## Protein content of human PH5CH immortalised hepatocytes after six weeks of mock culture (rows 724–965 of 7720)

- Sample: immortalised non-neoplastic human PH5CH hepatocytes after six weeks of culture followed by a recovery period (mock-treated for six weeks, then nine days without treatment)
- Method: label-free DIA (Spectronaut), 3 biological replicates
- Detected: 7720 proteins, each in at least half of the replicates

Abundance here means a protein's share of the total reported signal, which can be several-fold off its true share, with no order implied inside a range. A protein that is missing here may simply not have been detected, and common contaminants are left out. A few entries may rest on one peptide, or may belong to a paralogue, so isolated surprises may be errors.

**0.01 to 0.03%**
ACADVL (Very long-chain specific acyl-CoA dehydrogenase, mitochondrial) [P49748]; ACAT1 (Acetyl-CoA acetyltransferase, mitochondrial) [P24752]; ACIN1 (Apoptotic chromatin condensation inducer in the nucleus) [Q9UKV3]; AHSA1 (Activator of 90 kDa heat shock protein ATPase homolog 1) [O95433]; AIMP2 (Aminoacyl tRNA synthase complex-interacting multifunctional protein 2) [Q13155]; AIP (AH receptor-interacting protein) [O00170]; ALYREF (THO complex subunit 4) [Q86V81]; ANXA3 (Annexin A3) [P12429]; AP1M1 (AP-1 complex subunit mu-1) [Q9BXS5]; AP2A1 (AP-2 complex subunit alpha-1) [O95782]; ARF4 (ADP-ribosylation factor 4) [P18085]; ARL3 (ADP-ribosylation factor-like protein 3) [P36405]; ARPC5L (Actin-related protein 2/3 complex subunit 5-like protein) [Q9BPX5]; ATP1B3 (Sodium/potassium-transporting ATPase subunit beta-3) [P54709]; ATP5ME (ATP synthase F(0) complex subunit e, mitochondrial) [P56385]; ATP6V0D1 (V-type proton ATPase subunit d 1) [P61421]; ATP6V1A (V-type proton ATPase catalytic subunit A) [P38606]; ATP6V1B2 (V-type proton ATPase subunit B, brain isoform) [P21281]; BASP1 (Brain acid soluble protein 1) [P80723].
BCLAF1 (Bcl-2-associated transcription factor 1) [Q9NYF8]; BLMH (Bleomycin hydrolase) [Q13867]; BYSL (Bystin) [Q13895]; BZW1 (eIF5-mimic protein 2) [Q7L1Q6]; C6orf132 (Uncharacterized protein C6orf132) [Q5T0Z8]; CAPN1 (Calpain-1 catalytic subunit) [P07384]; CCAR2 (Cell cycle and apoptosis regulator protein 2) [Q8N163]; CCDC166 (Coiled-coil domain-containing protein 166) [P0CW27]; CCN1 (CCN family member 1) [O00622]; CD44 (CD44 antigen) [P16070]; CD47 (Leukocyte surface antigen CD47) [Q08722]; CDC27 (Cell division cycle protein 27 homolog) [P30260]; CDC42 (Cell division control protein 42 homolog) [P60953]; CDK2 (Cyclin-dependent kinase 2) [P24941]; CHLSN (Protein cholesin) [Q9BRJ6]; CHRAC1 (Chromatin accessibility complex protein 1) [Q9NRG0]; CKAP4 (Cytoskeleton-associated protein 4) [Q07065]; CLNS1A (Methylosome subunit pICln) [P54105]; CLUH (Clustered mitochondria protein homolog) [O75153].
COPG1 (Coatomer subunit gamma-1) [Q9Y678]; COPZ1 (Coatomer subunit zeta-1) [P61923]; COX7A2 (Cytochrome c oxidase subunit 7A2, mitochondrial) [P14406]; CPNE1 (Copine-1) [Q99829]; CPSF6 (Cleavage and polyadenylation specificity factor subunit 6) [Q16630]; CSRP1 (Cysteine and glycine-rich protein 1) [P21291]; CSTB (Cystatin-B) [P04080]; CTPS1 (CTP synthase 1) [P17812]; CTSZ (Cathepsin Z) [Q9UBR2]; CYB5R3 (NADH-cytochrome b5 reductase 3) [P00387]; CYC1 (Cytochrome c1, heme protein, mitochondrial) [P08574]; CYFIP1 (Cytoplasmic FMR1-interacting protein 1) [Q7L576]; DDX1 (ATP-dependent RNA helicase DDX1) [Q92499]; DDX19A (ATP-dependent RNA helicase DDX19A) [Q9NUU7]; DDX27 (Probable ATP-dependent RNA helicase DDX27) [Q96GQ7]; DENR (Density-regulated protein) [O43583]; DHCR24 (Delta(24)-sterol reductase) [Q15392]; DPYSL4 (Dihydropyrimidinase-related protein 4) [O14531]; DRAP1 (Dr1-associated corepressor) [Q14919].
DYNC1I2 (Cytoplasmic dynein 1 intermediate chain 2) [Q13409]; EDF1 (Endothelial differentiation-related factor 1) [O60869]; EHD1 (EH domain-containing protein 1) [Q9H4M9]; EHD3 (EH domain-containing protein 3) [Q9NZN3]; EIF2A (Eukaryotic translation initiation factor 2A) [Q9BY44]; EIF3D (Eukaryotic translation initiation factor 3 subunit D) [O15371]; EIF3K (Eukaryotic translation initiation factor 3 subunit K) [Q9UBQ5]; EIF4E (Eukaryotic translation initiation factor 4E) [P06730]; EIF4G2 (Eukaryotic translation initiation factor 4 gamma 2) [P78344]; EIF4G3 (Eukaryotic translation initiation factor 4 gamma 3) [O43432]; EIF4H (Eukaryotic translation initiation factor 4H) [Q15056]; ELOB (Elongin-B) [Q15370]; ELOC (Elongin-C) [Q15369]; EMD (Emerin) [P50402]; ENAH (Protein enabled homolog) [Q8N8S7]; ETFB (Electron transfer flavoprotein subunit beta) [P38117]; EXOSC6 (Exosome complex component MTR3) [Q5RKV6]; FAM114A1 (Protein NOXP20) [Q8IWE2]; FBLN7 (Fibulin-7) [Q53RD9].
FDPS (Farnesyl pyrophosphate synthase) [P14324]; FLNC (Filamin-C) [Q14315]; FUBP3 (Far upstream element-binding protein 3) [Q96I24]; GALK1 (Galactokinase) [P51570]; GCLM (Glutamate--cysteine ligase regulatory subunit) [P48507]; GCN1 (Stalled ribosome sensor GCN1) [Q92616]; GGCT (Gamma-glutamylcyclotransferase) [O75223]; GLS (Glutaminase kidney isoform, mitochondrial) [O94925]; GLUD1 (Glutamate dehydrogenase 1, mitochondrial) [P00367]; GNAS (Guanine nucleotide-binding protein G(s) subunit alpha isoforms short) [P63092]; GNL1 (Guanine nucleotide-binding protein-like 1) [P36915]; GNPDA1 (Glucosamine-6-phosphate deaminase 1) [P46926]; GPS1 (COP9 signalosome complex subunit 1) [Q13098]; GRB2 (Growth factor receptor-bound protein 2) [P62993]; GRPEL1 (GrpE protein homolog 1, mitochondrial) [Q9HAV7]; GRSF1 (G-rich sequence factor 1) [Q12849]; GSS (Glutathione synthetase) [P48637]; GTPBP4 (GTP-binding protein 4) [Q9BZE4]; HAS1 (Hyaluronan synthase 1) [Q92839].
HDGF (Hepatoma-derived growth factor) [P51858]; HDLBP (Vigilin) [Q00341]; HLA-B (HLA class I histocompatibility antigen, B alpha chain) [P01889]; HM13 (Signal peptide peptidase) [Q8TCT9]; HNRNPR (Heterogeneous nuclear ribonucleoprotein R) [O43390]; HPS5 (BLOC-2 complex member HPS5) [Q9UPZ3]; HSD17B10 (3-hydroxyacyl-CoA dehydrogenase type-2) [Q99714]; HSP90AB4P (Putative heat shock protein HSP 90-beta 4) [Q58FF6]; HSPA4L (Heat shock 70 kDa protein 4L) [O95757]; HUWE1 (E3 ubiquitin-protein ligase HUWE1) [Q7Z6Z7]; ICAM1 (Intercellular adhesion molecule 1) [P05362]; IDH1 (Isocitrate dehydrogenase [NADP] cytoplasmic) [O75874]; IGBP1 (Immunoglobulin-binding protein 1) [P78318]; IGF2BP1 (Insulin-like growth factor 2 mRNA-binding protein 1) [Q9NZI8]; IGF2BP2 (Insulin-like growth factor 2 mRNA-binding protein 2) [Q9Y6M1]; IPO9 (Importin-9) [Q96P70]; JPT2 (Jupiter microtubule associated homolog 2) [Q9H910]; KIF11 (Kinesin-like protein KIF11) [P52732]; KRAS (GTPase KRas) [P01116].
LEO1 (RNA polymerase-associated protein LEO1) [Q8WVC0]; LIN7A (Protein lin-7 homolog A) [O14910]; LRRK1 (Leucine-rich repeat serine/threonine-protein kinase 1) [Q38SD2]; LSM6 (U6 snRNA-associated Sm-like protein LSm6) [P62312]; LUC7L (Putative RNA-binding protein Luc7-like 1) [Q9NQ29]; MAGOHB (Protein mago nashi homolog 2) [Q96A72]; MAPRE1 (Microtubule-associated protein RP/EB family member 1) [Q15691]; MAT2B (Methionine adenosyltransferase 2 subunit beta) [Q9NZL9]; MBNL1 (Muscleblind-like protein 1) [Q9NR56]; MCTS1 (Malignant T-cell-amplified sequence 1) [Q9ULC4]; MPDU1 (Mannose-P-dolichol utilization defect 1 protein) [O75352]; MRPS2 (Small ribosomal subunit protein uS2m) [Q9Y399]; MRPS23 (Small ribosomal subunit protein mS23) [Q9Y3D9]; MRPS34 (Small ribosomal subunit protein mS34) [P82930]; MTA2 (Metastasis-associated protein MTA2) [O94776]; MTCL2 (Microtubule cross-linking factor 2) [O94964]; MTDH (Protein LYRIC) [Q86UE4]; MTREX (Exosome RNA helicase MTR4) [P42285]; MYG1 (MYG1 exonuclease) [Q9HB07].
MYO1C (Unconventional myosin-Ic) [O00159]; MYOF (Myoferlin) [Q9NZM1]; NACAD (NAC-alpha domain-containing protein 1) [O15069]; NAT10 (RNA cytidine acetyltransferase) [Q9H0A0]; NBN (Nibrin) [O60934]; NCAPH (Condensin complex subunit 2) [Q15003]; NDUFB11 (NADH dehydrogenase [ubiquinone] 1 beta subcomplex subunit 11, mitochondrial) [Q9NX14]; NIBAN2 (Protein Niban 2) [Q96TA1]; NOP56 (Nucleolar protein 56) [O00567]; NSF (Vesicle-fusing ATPase) [P46459]; NSUN2 (RNA cytosine C(5)-methyltransferase NSUN2) [Q08J23]; NUDT5 (ADP-sugar pyrophosphatase) [Q9UKK9]; NUP153 (Nuclear pore complex protein Nup153) [P49790]; NUP93 (Nuclear pore complex protein Nup93) [Q8N1F7]; OTUB1 (Ubiquitin thioesterase OTUB1) [Q96FW1]; PAK2 (Serine/threonine-protein kinase PAK 2) [Q13177]; PDHA1 (Pyruvate dehydrogenase E1 component subunit alpha, somatic form, mitochondrial) [P08559]; PDLIM7 (PDZ and LIM domain protein 7) [Q9NR12]; PELP1 (Proline-, glutamic acid- and leucine-rich protein 1) [Q8IZL8].
PGAM5 (Serine/threonine-protein phosphatase PGAM5, mitochondrial) [Q96HS1]; PHLDA1 (Pleckstrin homology-like domain family A member 1) [Q8WV24]; PLIN3 (Perilipin-3) [O60664]; PNN (Pinin) [Q9H307]; PODXL (Podocalyxin) [O00592]; PPIH (Peptidyl-prolyl cis-trans isomerase H) [O43447]; PPP1CB (Serine/threonine-protein phosphatase PP1-beta catalytic subunit) [P62140]; PRDX2 (Peroxiredoxin-2) [P32119]; PRDX4 (Peroxiredoxin-4) [Q13162]; PRMT5 (Protein arginine N-methyltransferase 5) [O14744]; PRPF6 (Pre-mRNA-processing factor 6) [O94906]; PRPF8 (Pre-mRNA-processing-splicing factor 8) [Q6P2Q9]; PRPH (Peripherin) [P41219]; PRRC2C (Protein PRRC2C) [Q9Y520]; PSMA6 (Proteasome subunit alpha type-6) [P60900]; PSMB3 (Proteasome subunit beta type-3) [P49720]; PSMB5 (Proteasome subunit beta type-5) [P28074]; PSMD5 (26S proteasome non-ATPase regulatory subunit 5) [Q16401]; PSMD7 (26S proteasome non-ATPase regulatory subunit 7) [P51665].
PSMD8 (26S proteasome non-ATPase regulatory subunit 8) [P48556]; PSMD9 (26S proteasome non-ATPase regulatory subunit 9) [O00233]; PSME1 (Proteasome activator complex subunit 1) [Q06323]; PSPH (Phosphoserine phosphatase) [P78330]; QARS1 (Glutamine--tRNA ligase) [P47897]; RAB11B (Ras-related protein Rab-11B) [Q15907]; RAB14 (Ras-related protein Rab-14) [P61106]; RAB2A (Ras-related protein Rab-2A) [P61019]; RABIF (Guanine nucleotide exchange factor MSS4) [P47224]; RFC4 (Replication factor C subunit 4) [P35249]; RIC8A (Chaperone Ric-8A) [Q9NPQ8]; RNPEP (Aminopeptidase B) [Q9H4A4]; RPL36AL (Ribosomal protein eL42-like) [Q969Q0]; RPLP0P6 (Putative ribosomal protein uL10-like) [Q8NHW5]; RPN2 (Dolichyl-diphosphooligosaccharide--protein glycosyltransferase subunit 2) [P04844]; RPS29 (Small ribosomal subunit protein uS14) [P62273]; RPS6KA5 (Ribosomal protein S6 kinase alpha-5) [O75582]; RRM1 (Ribonucleoside-diphosphate reductase large subunit) [P23921]; RSL1D1 (Ribosomal L1 domain-containing protein 1) [O76021].
RTCB (RNA-splicing ligase RtcB homolog) [Q9Y3I0]; SAFB2 (Scaffold attachment factor B2) [Q14151]; SBDS (Ribosome maturation protein SBDS) [Q9Y3A5]; SCCPDH (Saccharopine dehydrogenase-like oxidoreductase) [Q8NBX0]; SEC24C (Protein transport protein Sec24C) [P53992]; SERPINH1 (Serpin H1) [P50454]; SF1 (Splicing factor 1) [Q15637]; SF3A3 (Splicing factor 3A subunit 3) [Q12874]; SF3B6 (Splicing factor 3B subunit 6) [Q9Y3B4]; SH3BGRL3 (SH3 domain-binding glutamic acid-rich-like protein 3) [Q9H299]; SH3GL1 (Endophilin-A2) [Q99961]; SKP1 (S-phase kinase-associated protein 1) [P63208]; SLC1A5 (Neutral amino acid transporter B(0)) [Q15758]; SLIRP (SRA stem-loop-interacting RNA-binding protein, mitochondrial) [Q9GZT3]; SMC1A (Structural maintenance of chromosomes protein 1A) [Q14683]; SMC2 (Structural maintenance of chromosomes protein 2) [O95347]; SMC4 (Structural maintenance of chromosomes protein 4) [Q9NTJ3]; SNRNP200 (U5 small nuclear ribonucleoprotein 200 kDa helicase) [O75643]; SNU13 (NHP2-like protein 1) [P55769].
SOD2 (Superoxide dismutase [Mn], mitochondrial) [P04179]; SQOR (Sulfide:quinone oxidoreductase, mitochondrial) [Q9Y6N5]; SRSF11 (Serine/arginine-rich splicing factor 11) [Q05519]; SSB (Lupus La protein) [P05455]; STOM (Stomatin) [P27105]; STRAP (Serine-threonine kinase receptor-associated protein) [Q9Y3F4]; STT3A (Dolichyl-diphosphooligosaccharide--protein glycosyltransferase subunit STT3A) [P46977]; STT3B (Dolichyl-diphosphooligosaccharide--protein glycosyltransferase subunit STT3B) [Q8TCJ2]; SUB1 (Activated RNA polymerase II transcriptional coactivator p15) [P53999]; SUCLA2 (Succinate--CoA ligase [ADP-forming] subunit beta, mitochondrial) [Q9P2R7]; TCOF1 (Treacle protein) [Q13428]; TES (Testin) [Q9UGI8]; TFAM (Transcription factor A, mitochondrial) [Q00059]; TFG (Protein TFG) [Q92734]; TMEM33 (Transmembrane protein 33) [P57088]; TMOD3 (Tropomodulin-3) [Q9NYL9]; TRA2B (Transformer-2 protein homolog beta) [P62995]; TRIP13 (Pachytene checkpoint protein 2 homolog) [Q15645]; TUBB2A (Tubulin beta-2A chain) [Q13885].
TUBG1 (Tubulin gamma-1 chain) [P23258]; TXNDC12 (Thioredoxin domain-containing protein 12) [O95881]; UBA2 (SUMO-activating enzyme subunit 2) [Q9UBT2]; UCK2 (Uridine-cytidine kinase 2) [Q9BZX2]; UGP2 (UTP--glucose-1-phosphate uridylyltransferase) [Q16851]; UQCRC1 (Cytochrome b-c1 complex subunit 1, mitochondrial) [P31930]; USP54 (Ubiquitin carboxyl-terminal hydrolase 54) [Q70EL1]; VAPA (Vesicle-associated membrane protein-associated protein A) [Q9P0L0]; VAPB (Vesicle-associated membrane protein-associated protein B/C) [O95292]; VPS4B (Vacuolar protein sorting-associated protein 4B) [O75351]; VTA1 (Vacuolar protein sorting-associated protein VTA1 homolog) [Q9NP79]; WDR18 (WD repeat-containing protein 18) [Q9BV38]; XRN2 (5'-3' exoribonuclease 2) [Q9H0D6]; YTHDF3 (YTH domain-containing family protein 3) [Q7Z739].